Title: Pseudomonas aeruginosa PA14_38080 (Putative cysteine proteases)

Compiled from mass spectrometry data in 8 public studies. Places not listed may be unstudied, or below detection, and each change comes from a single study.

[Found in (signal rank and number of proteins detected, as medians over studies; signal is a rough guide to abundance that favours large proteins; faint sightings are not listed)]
pellicle biofilm	#540 of 1800 (1 study)
cultured cells	#770 of 2600 (7 studies, 550 to 1200)

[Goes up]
nutrient-replete growth vs 48 h nitrogen starvation [Pseudomonas aeruginosa UCBPP-PA14 cells in MOPS minimal medium]: 3.2x (n=4)
3 h vs 1 h of growth [Pseudomonas aeruginosa PA14 liquid cultures]: 1.5x (n=4)